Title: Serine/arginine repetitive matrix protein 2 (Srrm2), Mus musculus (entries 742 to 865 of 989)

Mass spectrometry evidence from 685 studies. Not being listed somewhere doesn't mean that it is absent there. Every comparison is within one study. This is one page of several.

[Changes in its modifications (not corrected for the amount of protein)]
- S2224 phosphorylation (Q8BTI8): mouse 3T3-L1 adipocytes differentiated in culture; chronic insulin vs untreated, both insulin-stimulated: 2.1x lower (n=4)
- S2224 phosphorylation (Q8BTI8): mouse Ba/F3 pro-B cells expressing JAK2; EPO vs untreated, wild-type JAK2: 3.1x higher (n=4)
- S2224 phosphorylation (Q8BTI8): mouse Ba/F3 pro-B cells expressing JAK2; ruxolitinib and EPO vs EPO alone, wild-type JAK2: 4.3x lower (n=4)
- S2224 phosphorylation (Q8BTI8): mouse Ba/F3 cells expressing FLT3-ITD with the insertion in the juxtamembrane domain; quizartinib (24 h) vs untreated: 2x lower (n=4)
- S2224 phosphorylation (Q8BTI8): Erk1-knockout, Erk2-null mouse embryonic stem cells expressing analogue-sensitive Erk2 Q103A and inducible cRAF-ErT2; 1-NM-PP1 vs DMSO pretreatment, both with 4OHT induction: 1.4x lower (n=3)
- S2224 phosphorylation (Q8BTI8): hippocampus of adult male C57BL/6N mice; pilocarpine-induced status epilepticus vs mock treatment, both 4 h after, diazepam given to both: 1.3x higher (n=4)
- S2224 phosphorylation (Q8BTI8): quiescent primary lung fibroblasts from mice, grown to confluence in culture; 32 °C vs 37 °C, both in 350 mOsm/l medium: 1.3x lower (n=2)
- S2224 phosphorylation (Q8BTI8): mouse NIH3T3 cell clones stably expressing human Erk1; day 3 vs day 1 after plating, wild-type Erk1: 2.3x lower (n=3)
- S2224 phosphorylation (Q8BTI8): mouse NIH3T3 cell clones stably expressing human Erk1; day 3 vs day 1 after plating, Erk1 R84H: 8.3x lower (n=3)
- S2224 phosphorylation (Q8BTI8): mouse NIH3T3 cell clones stably expressing human Erk1; day 3 vs day 1 after plating, Erk1 R84S: 2.1x lower (n=3)
- S2224 phosphorylation (Q8BTI8): mouse NIH3T3 cell clones stably expressing human Erk1; BVD-523 vs no inhibitor, wild-type Erk1, day 3: 3.2x lower (n=3)
- S2224 phosphorylation (Q8BTI8): mouse NIH3T3 cell clones stably expressing human Erk1; BVD-523 vs no inhibitor, Erk1 R84S, day 3: 4.1x lower (n=3)
- S2262 phosphorylation (Q8BTI8): mouse 3T3-L1 adipocytes differentiated in culture; dexamethasone vs untreated, both insulin-stimulated: 1.9x higher (n=4)
- S2262 phosphorylation (Q8BTI8): mouse 3T3-L1 adipocytes differentiated in culture; TNF vs untreated, both insulin-stimulated: 2.5x higher (n=4)
- S2296 phosphorylation (Q8BTI8): 3T3-L1 adipocytes differentiated in culture from fibroblasts; BCNU and auranofin (2 h) vs untreated, both stimulated with insulin: 5.4x higher (n=4)
- S2296 phosphorylation (Q8BTI8): mouse embryonic stem cells (E14TG2a) differentiated towards epiblast-like cells; 5 min of epiblast-like cell induction vs untreated: 5x higher (n=4)
- S231 phosphorylation (Q8BTI8): mouse Ba/F3 pro-B cells expressing JAK2; JAK2 V617F vs wild-type JAK2, both untreated: 12x lower (n=4)
- S231 and/or T233 phosphorylation (Q8BTI8): hearts of 15-week-old male FVB mice; ErbB2 knock-in with ERRα knockout vs wild type: 2.7x lower (n=5)
- S231 and/or T233 phosphorylation (Q8BTI8): quiescent primary lung fibroblasts from mice, grown to confluence in culture; 32 °C vs 37 °C, both in 350 mOsm/l medium: 2.5x lower (n=2)
- S2335 phosphorylation (Q8BTI8): 3T3-L1 adipocytes differentiated in culture from fibroblasts; BCNU and auranofin (2 h) vs untreated, both stimulated with insulin: 2x higher (n=4)
- S2335 phosphorylation (Q8BTI8): 3T3-L1 adipocytes differentiated in culture from fibroblasts; insulin stimulation vs no insulin, both untreated: 1.6x higher (n=4)
- S2335 phosphorylation (Q8BTI8): mouse 3T3-L1 adipocytes differentiated in culture; insulin (100 nM, 10 min) vs no insulin, in control cells: 1.8x higher (n=6)
- S2335 phosphorylation (Q8BTI8): mouse 3T3-L1 adipocytes differentiated in culture; insulin (100 nM, 10 min) vs no insulin, in dexamethasone-treated cells: 1.9x higher (n=4)
- S2335 phosphorylation (Q8BTI8): mouse 3T3-L1 adipocytes differentiated in culture; insulin (100 nM, 10 min) vs no insulin, in MPQ-treated cells: 1.9x higher (n=4)
- S2335 phosphorylation (Q8BTI8): mouse 3T3-L1 adipocytes differentiated in culture; insulin (100 nM, 10 min) vs no insulin, in antimycin A-treated cells: 1.6x higher (n=4)
- S2335 phosphorylation (Q8BTI8): mouse 3T3-L1 adipocytes differentiated in culture; chronic insulin vs untreated, both insulin-stimulated: 1.7x lower (n=4)
- S2335 phosphorylation (Q8BTI8): mouse embryonic stem cells grown in SILAC medium; etoposide (0.5 µM, 4 h) vs untreated: 1.6x lower (n=2)
- S2335 phosphorylation (Q8BTI8): mouse NIH3T3 cell clones stably expressing human Erk1; day 3 vs day 1 after plating, wild-type Erk1: 2.1x lower (n=3)
- S2347 phosphorylation (Q8BTI8): ULK1/ULK2 double knockout mouse embryonic fibroblasts; HBSS starvation (1 h) vs fed DMEM, in ULK1-re-expressing cells: 2.1x higher (n=5)
- S2351 phosphorylation (Q8BTI8): mouse Ba/F3 pro-B cells expressing JAK2 V617F; Ybx1 shRNA knockdown vs non-targeting shRNA: 1.7x lower (n=4)
- S2360 phosphorylation (Q8BTI8): mouse Ba/F3 pro-B cells expressing JAK2; ruxolitinib and EPO vs EPO alone, wild-type JAK2: 1.9x higher (n=4)
- S2381 phosphorylation (Q8BTI8): quiescent primary lung fibroblasts from mice, grown to confluence in culture; 450 mOsm/l medium vs 350 mOsm/l control, both at 37 °C: 1.6x higher (n=2)
- S2404 phosphorylation (Q8BTI8): mouse NIH3T3 cell clones stably expressing human Erk1; day 3 vs day 1 after plating, Erk1 R84H: 2.7x lower (n=3)
- S2404 phosphorylation (Q8BTI8): mouse NIH3T3 cell clones stably expressing human Erk1; BVD-523 vs no inhibitor, Erk1 R84S, day 3: 2x lower (n=3)
- S248 phosphorylation (Q8BTI8): mouse 3T3-L1 adipocytes differentiated in culture; chronic insulin vs untreated, both insulin-stimulated: 2.1x lower (n=4)
- S248 phosphorylation (Q8BTI8): mouse 3T3-L1 adipocytes differentiated in culture; TNF vs untreated, both insulin-stimulated: 1.6x lower (n=4)
- S250 phosphorylation (Q8BTI8): mouse 3T3-L1 adipocytes differentiated in culture; dexamethasone vs untreated, both insulin-stimulated: 2x higher (n=4)
- S2535 phosphorylation (Q8BTI8): mouse 3T3-L1 adipocytes differentiated in culture; chronic insulin vs untreated, both insulin-stimulated: 1.5x higher (n=4)
- S2535 phosphorylation (Q8BTI8): mouse Ba/F3 pro-B cells expressing JAK2; ruxolitinib and EPO vs EPO alone, wild-type JAK2: 1.5x lower (n=4)
- S2638 phosphorylation (Q8BTI8): mouse Ba/F3 pro-B cells expressing JAK2 V617F; Ybx1 shRNA knockdown vs non-targeting shRNA: 8x lower (n=4)
- S2642 phosphorylation (Q8BTI8): hippocampus of adult male C57BL/6N mice; pilocarpine-induced status epilepticus vs mock treatment, both 4 h after, diazepam given to both: 1.3x higher (n=4)
- S2646 phosphorylation (Q8BTI8): mouse Ba/F3 pro-B cells expressing JAK2; ruxolitinib and EPO vs EPO alone, wild-type JAK2: 1.5x higher (n=4)
- S2646 phosphorylation (Q8BTI8): mouse embryonic stem cells grown in SILAC medium; etoposide (0.5 µM, 4 h) vs untreated: 2.1x higher (n=2)
- S2646 phosphorylation (Q8BTI8): striatum of mice; low dose SKF vs vehicle: quantified only in vehicle (n=4)
- S2648 phosphorylation (Q8BTI8): mouse Ba/F3 pro-B cells expressing JAK2; ruxolitinib and EPO vs EPO alone, wild-type JAK2: 1.6x higher (n=4)
- S2648 phosphorylation (Q8BTI8): striatum of mice; low dose SKF vs vehicle: quantified only in vehicle (n=4)
- S2656 phosphorylation (Q8BTI8): mouse 3T3-L1 adipocytes differentiated in culture; chronic insulin vs untreated, both insulin-stimulated: 1.9x higher (n=4)
- S2656 phosphorylation (Q8BTI8): mouse 3T3-L1 adipocytes differentiated in culture; TNF vs untreated, both insulin-stimulated: 1.6x higher (n=4)
- S2660 phosphorylation (Q8BTI8): mouse Ba/F3 cells expressing FLT3-ITD with the insertion in the juxtamembrane domain; quizartinib (24 h) vs untreated: 1.7x lower (n=4)
- S2681 phosphorylation (Q8BTI8): mouse Ba/F3 pro-B cells expressing JAK2; JAK2 V617F vs wild-type JAK2, both untreated: 32x lower (n=4)
- S295+S323 phosphorylation (Q8BTI8): cortex of 4-6 week-old mice; TrkC D240A;D242A knock-in vs wild type: 2.3x lower (n=4)
- S333 phosphorylation (Q8BTI8): quiescent primary lung fibroblasts from mice, grown to confluence in culture; 450 mOsm/l medium vs 350 mOsm/l control, both at 37 °C: 1.5x higher (n=2)
- S344 phosphorylation (Q8BTI8): mouse Ba/F3 pro-B cells expressing JAK2 V617F; Ybx1 shRNA knockdown vs non-targeting shRNA: quantified only in Ybx1 knockdown (n=4)
- S344 phosphorylation (Q8BTI8): quiescent primary lung fibroblasts from mice, grown to confluence in culture; 32 °C vs 37 °C, both in 350 mOsm/l medium: 3.1x lower (n=2)
- S344 phosphorylation (Q8BTI8): mouse NIH3T3 cell clones stably expressing human Erk1; day 3 vs day 1 after plating, Erk1 R84H: 5.9x higher (n=3)
- S344 phosphorylation (Q8BTI8): mouse NIH3T3 cell clones stably expressing human Erk1; BVD-523 vs no inhibitor, Erk1 R84S, day 3: 4.7x higher (n=3)
- S349 phosphorylation (Q8BTI8): mouse Ba/F3 pro-B cells expressing JAK2; JAK2 V617F vs wild-type JAK2, both untreated: 1.6x lower (n=4)
- S349 phosphorylation (Q8BTI8): mouse Ba/F3 pro-B cells expressing JAK2 V617F; Ybx1 shRNA knockdown vs non-targeting shRNA: 14x higher (n=4)
- S351 phosphorylation (Q8BTI8): mouse Ba/F3 pro-B cells expressing JAK2; JAK2 V617F vs wild-type JAK2, both untreated: 1.6x lower (n=4)
- S351 phosphorylation (Q8BTI8): mouse Ba/F3 pro-B cells expressing JAK2 V617F; Ybx1 shRNA knockdown vs non-targeting shRNA: 9.8x higher (n=4)
- S375 phosphorylation (Q8BTI8): ULK1/ULK2 double knockout mouse embryonic fibroblasts; HBSS starvation (1 h) vs fed DMEM, in ULK1-re-expressing cells: 1.7x higher (n=5)
- S384 and/or S385 phosphorylation (Q8BTI8): mouse 3T3-L1 adipocytes differentiated in culture; dexamethasone vs untreated, both unstimulated: 1.7x lower (n=4)
- S392 phosphorylation (Q8BTI8): mouse 3T3-L1 adipocytes differentiated in culture; dexamethasone vs untreated, both insulin-stimulated: 1.5x higher (n=4)
- S402 phosphorylation (Q8BTI8): mouse Ba/F3 pro-B cells expressing JAK2; JAK2 V617F vs wild-type JAK2, both untreated: 2.7x higher (n=4)
- S402 and/or S406 phosphorylation (Q8BTI8): ULK1/ULK2 double knockout mouse embryonic fibroblasts; HBSS starvation (1 h) vs fed DMEM, in ULK1-re-expressing cells: 2x lower (n=5)
- S406 phosphorylation (Q8BTI8): mouse Ba/F3 pro-B cells expressing JAK2; JAK2 V617F vs wild-type JAK2, both untreated: 3.9x higher (n=4)
- S433 phosphorylation (Q8BTI8): mouse 3T3-L1 adipocytes differentiated in culture; TNF vs untreated, both insulin-stimulated: 2.5x lower (n=4)
- S433 and/or S435 phosphorylation (Q8BTI8): hearts of 15-week-old male FVB mice; ErbB2 knock-in with ERRα knockout vs wild type: 2x lower (n=5)
- S434 phosphorylation (Q8BTI8): mouse 3T3-L1 adipocytes differentiated in culture; TNF vs untreated, both insulin-stimulated: 2.3x lower (n=4)
- S434 phosphorylation (Q8BTI8): hearts of 15-week-old male FVB mice; ErbB2 knock-in with ERRα knockout vs wild type: 2x lower (n=5)
- S435 phosphorylation (Q8BTI8): mouse 3T3-L1 adipocytes differentiated in culture; TNF vs untreated, both insulin-stimulated: 2.2x lower (n=4)
- S435 phosphorylation (Q8BTI8): ULK1/ULK2 double knockout mouse embryonic fibroblasts; HBSS starvation (1 h) vs fed DMEM, in ULK1-re-expressing cells: 2x lower (n=5)
- S435 phosphorylation (Q8BTI8): hippocampus of adult male C57BL/6N mice; pilocarpine-induced status epilepticus vs mock treatment, both 24 h after, diazepam given to both: 1.4x higher (n=4)
- S438 phosphorylation (Q8BTI8): mouse Ba/F3 pro-B cells expressing JAK2 V617F; Ybx1 shRNA knockdown vs non-targeting shRNA: 1.7x higher (n=4)
- S438 phosphorylation (Q8BTI8): quiescent primary lung fibroblasts from mice, grown to confluence in culture; 450 mOsm/l medium vs 350 mOsm/l control, both at 37 °C: 1.4x higher (n=2)
- S438 phosphorylation (Q8BTI8): mouse NIH3T3 cell clones stably expressing human Erk1; day 3 vs day 1 after plating, wild-type Erk1: 3.2x higher (n=3)
- S452 phosphorylation (Q8BTI8): mouse 3T3-L1 adipocytes differentiated in culture; insulin (100 nM, 10 min) vs no insulin, in dexamethasone-treated cells: 1.6x lower (n=4)
- S452 phosphorylation (Q8BTI8): mouse 3T3-L1 adipocytes differentiated in culture; TNF vs untreated, both insulin-stimulated: 2x lower (n=4)
- S452 phosphorylation (Q8BTI8): mouse Ba/F3 pro-B cells expressing JAK2; JAK2 V617F vs wild-type JAK2, both untreated: 1.8x lower (n=4)
- S452 phosphorylation (Q8BTI8): mouse Ba/F3 pro-B cells expressing JAK2; EPO vs untreated, wild-type JAK2: 1.6x lower (n=4)
- S453 phosphorylation (Q8BTI8): 3T3-L1 adipocytes differentiated in culture from fibroblasts; BCNU and auranofin (2 h) vs untreated, both stimulated with insulin: 13x lower (n=4)
- S454 phosphorylation (Q8BTI8): mouse Ba/F3 pro-B cells expressing JAK2; JAK2 V617F vs wild-type JAK2, both untreated: 1.6x lower (n=4)
- S470 phosphorylation (Q8BTI8): cortex of 4-6 week-old mice; TrkC D240A;D242A knock-in vs wild type: 1.5x lower (n=4)
- S484 phosphorylation (Q8BTI8): hippocampus of adult male C57BL/6N mice; pilocarpine-induced status epilepticus vs mock treatment, both 24 h after, diazepam given to both: 1.5x higher (n=4)
- S503 and/or S505 and/or S507 phosphorylation (Q8BTI8): mouse 3T3-L1 adipocytes differentiated in culture; dexamethasone vs untreated, both insulin-stimulated: 1.6x higher (n=4)
- S503 and/or S505 and/or S507 phosphorylation (Q8BTI8): mouse 3T3-L1 adipocytes differentiated in culture; TNF vs untreated, both insulin-stimulated: 1.8x lower (n=4)
- S503 and/or S505 and/or S507 phosphorylation (Q8BTI8): mouse 3T3-L1 adipocytes differentiated in culture; antimycin A vs untreated, both insulin-stimulated: 1.6x higher (n=4)
- S503 and/or S505 and/or S507 phosphorylation (Q8BTI8): mouse 3T3-L1 adipocytes differentiated in culture; dexamethasone vs untreated, both unstimulated: 2.1x higher (n=4)
- S505 and/or S507 phosphorylation (Q8BTI8): mouse Ba/F3 pro-B cells expressing JAK2; JAK2 V617F vs wild-type JAK2, both untreated: quantified only in V617F untreated (n=4)
- S505 and/or S507 phosphorylation (Q8BTI8): mouse Ba/F3 pro-B cells expressing JAK2; EPO vs untreated, wild-type JAK2: quantified only in WT EPO (n=4)
- S531 and/or S533 phosphorylation (Q8BTI8): mouse 3T3-L1 adipocytes differentiated in culture; dexamethasone vs untreated, both insulin-stimulated: 1.8x higher (n=4)
- S531 and/or S533 phosphorylation (Q8BTI8): mouse 3T3-L1 adipocytes differentiated in culture; TNF vs untreated, both insulin-stimulated: 1.6x lower (n=4)
- S531 and/or S533 phosphorylation (Q8BTI8): mouse 3T3-L1 adipocytes differentiated in culture; antimycin A vs untreated, both insulin-stimulated: 1.6x higher (n=4)
- S531 and/or S533 phosphorylation (Q8BTI8): mouse 3T3-L1 adipocytes differentiated in culture; dexamethasone vs untreated, both unstimulated: 2.4x higher (n=4)
- S559 phosphorylation (Q8BTI8): mouse 3T3-L1 adipocytes differentiated in culture; insulin (100 nM, 10 min) vs no insulin, in control cells: 4.4x lower (n=6)
- S559 phosphorylation (Q8BTI8): mouse 3T3-L1 adipocytes differentiated in culture; insulin (100 nM, 10 min) vs no insulin, in MPQ-treated cells: 610x higher (n=4)
- S559 phosphorylation (Q8BTI8): mouse 3T3-L1 adipocytes differentiated in culture; dexamethasone vs untreated, both insulin-stimulated: 11x higher (n=4)
- S559 phosphorylation (Q8BTI8): mouse Ba/F3 pro-B cells expressing JAK2; JAK2 V617F vs wild-type JAK2, both untreated: 74x lower (n=4)
- S559 phosphorylation (Q8BTI8): mouse Ba/F3 pro-B cells expressing JAK2; EPO vs untreated, wild-type JAK2: 73x lower (n=4)
- S561 phosphorylation (Q8BTI8): mouse Ba/F3 pro-B cells expressing JAK2; EPO vs untreated, wild-type JAK2: 76x lower (n=4)
- S561 phosphorylation (Q8BTI8): mouse Ba/F3 pro-B cells expressing JAK2; ruxolitinib and EPO vs EPO alone, wild-type JAK2: 27x higher (n=4)
- S563 phosphorylation (Q8BTI8): mouse Ba/F3 pro-B cells expressing JAK2; JAK2 V617F vs wild-type JAK2, both untreated: 39x lower (n=4)
- S563 phosphorylation (Q8BTI8): mouse Ba/F3 pro-B cells expressing JAK2; EPO vs untreated, wild-type JAK2: 76x lower (n=4)
- S563 phosphorylation (Q8BTI8): mouse Ba/F3 pro-B cells expressing JAK2; ruxolitinib and EPO vs EPO alone, wild-type JAK2: 27x higher (n=4)
- S700 and/or S702 and/or S704 phosphorylation (Q8BTI8): mouse 3T3-L1 adipocytes differentiated in culture; chronic insulin vs untreated, both insulin-stimulated: 3.4x lower (n=4)
- S700 and/or S702 and/or S704 phosphorylation (Q8BTI8): mouse 3T3-L1 adipocytes differentiated in culture; dexamethasone vs untreated, both insulin-stimulated: 1.7x higher (n=4)
- S700 and/or S702 and/or S704 phosphorylation (Q8BTI8): mouse 3T3-L1 adipocytes differentiated in culture; TNF vs untreated, both insulin-stimulated: 2.2x lower (n=4)
- S700 and/or S702 and/or S704 phosphorylation (Q8BTI8): mouse 3T3-L1 adipocytes differentiated in culture; dexamethasone vs untreated, both unstimulated: 1.9x higher (n=4)
- S722+S725 phosphorylation (Q8BTI8): cortex of 4-6 week-old mice; TrkC D240A;D242A knock-in vs wild type: 1.5x lower (n=4)
- S725 phosphorylation (Q8BTI8): cortex of 4-6 week-old mice; TrkC D240A;D242A knock-in vs wild type: 1.3x lower (n=4)
- S725 phosphorylation (Q8BTI8): hippocampus of adult male C57BL/6N mice; pilocarpine-induced status epilepticus vs mock treatment, both 4 h after, diazepam given to both: 1.5x lower (n=4)
- S744 phosphorylation (Q8BTI8): mouse Ba/F3 pro-B cells expressing JAK2; ruxolitinib and EPO vs EPO alone, wild-type JAK2: 4x lower (n=4)
- S744 phosphorylation (Q8BTI8): hippocampus of adult male C57BL/6N mice; pilocarpine-induced status epilepticus vs mock treatment, both 24 h after, diazepam given to both: 2.3x higher (n=4)
- S753 phosphorylation (Q8BTI8): cortex of 4-6 week-old mice; TrkC D240A;D242A knock-in vs wild type: 1.7x lower (n=4)
- S757 phosphorylation (Q8BTI8): mouse Ba/F3 pro-B cells expressing JAK2; JAK2 V617F vs wild-type JAK2, both untreated: 36x lower (n=4)
- S759 phosphorylation (Q8BTI8): mouse Ba/F3 pro-B cells expressing JAK2; JAK2 V617F vs wild-type JAK2, both untreated: 17x lower (n=4)
- S761 phosphorylation (Q8BTI8): mouse Ba/F3 pro-B cells expressing JAK2; ruxolitinib and EPO vs EPO alone, wild-type JAK2: 3.4x lower (n=4)
- S762 phosphorylation (Q8BTI8): mouse 3T3-L1 adipocytes differentiated in culture; dexamethasone vs untreated, both insulin-stimulated: 1.9x higher (n=4)
- S762 phosphorylation (Q8BTI8): mouse Ba/F3 pro-B cells expressing JAK2; JAK2 V617F vs wild-type JAK2, both untreated: 28x lower (n=4)
- S762 phosphorylation (Q8BTI8): mouse Ba/F3 pro-B cells expressing JAK2; ruxolitinib and EPO vs EPO alone, wild-type JAK2: 1.5x higher (n=4)
- S769 phosphorylation (Q8BTI8): Erk1-knockout, Erk2-null mouse embryonic stem cells expressing analogue-sensitive Erk2 Q103A and inducible cRAF-ErT2; 4OHT induction of cRAF-ErT2 (2 h) vs non-induced, both with DMSO: 1.4x higher (n=3)
- S773 phosphorylation (Q8BTI8): liver of adult male fasted mice with inducible hepatocyte-specific Lkb1 deletion or Cre-negative Lkb1 flox littermate controls; hepatocyte Lkb1 knockout vs wild type, fasted: 3.3x lower (n=4)
- S773 phosphorylation (Q8BTI8): mouse NMuMG mammary epithelial cells stably expressing the indicated construct; Fgfr2 lacking exon 18 overexpression vs GFP: 3.9x lower (n=4)
- S775 phosphorylation (Q8BTI8): mouse 3T3-L1 adipocytes differentiated in culture; chronic insulin vs untreated, both insulin-stimulated: 1.7x lower (n=4)